Zea mays Protein disulfide-isomerase (ZEAMMB73_Zm00001d007301) [A0A1D6F5C0]

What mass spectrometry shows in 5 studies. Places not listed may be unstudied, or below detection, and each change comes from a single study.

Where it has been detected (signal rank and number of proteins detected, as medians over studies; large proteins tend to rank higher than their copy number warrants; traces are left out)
  leaf: no. 840 of 1700 (1 study)
  root: no. 1300 of 3700 (2 studies, 720 to 1800)
  embryo: no. 890 of 1700 (1 study)

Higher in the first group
  SLB-resistant line L66 vs susceptible line L51, 4 days after B. maydis inoculation [leaves of popcorn (Zea mays) inbred plants at V4 stage inoculated with Bipolaris maydis]: quantified only in resistant 4 days (n=3)